Title: VIT_06s0061g00270 (RuBisCO large subunit-binding protein subunit alpha, chloroplastic), Vitis vinifera

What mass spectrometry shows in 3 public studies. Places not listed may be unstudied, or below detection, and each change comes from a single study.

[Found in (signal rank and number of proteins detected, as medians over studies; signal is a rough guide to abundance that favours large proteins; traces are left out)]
* leaf (Vitis vinifera with Grapevine red blotch virus) — #27 of 3000 (1 study)
* leaf — #27 of 2900 (1 study)
* young leaf (Vitis vinifera with Grapevine red blotch virus) — #35 of 2400 (1 study)
* young leaf — #42 of 2400 (1 study)
* leaf petiole (Vitis vinifera with Grapevine red blotch virus) — #87 of 4000 (1 study)
* leaf petiole — #94 of 3900 (1 study)
* berry mesocarp — #120 of 1400 (1 study)
* berry skin (Vitis vinifera with Vitis berlandieri with Vitis riparia) — #210 of 1000 (1 study)
* berry skin (Vitis vinifera with Vitis labrusca) — #220 of 820 (1 study)
* berry skin — #250 of 1000 (1 study)

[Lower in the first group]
* berry mesocarp of Niagara Rosada grapevine; veraison vs pre-veraison: 6-fold (n=3)
* berry mesocarp of Niagara Rosada grapevine; post-veraison vs pre-veraison: 6.9-fold (n=3)